# CPSF7 – Cleavage and polyadenylation specific factor 7, Chlorocebus sabaeus

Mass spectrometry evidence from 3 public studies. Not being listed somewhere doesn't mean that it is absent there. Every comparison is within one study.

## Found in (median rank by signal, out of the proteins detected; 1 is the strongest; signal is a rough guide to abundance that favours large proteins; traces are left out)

* COS-7 cells: #1000 of 7900 (1 study)
* Vero E6 cells (Chlorocebus sabaeus with Severe acute respiratory syndrome coronavirus 2): #2900 of 5300 (2 studies, 2000 to 3800)
* Vero E6 cells: #4000 of 6100 (1 study)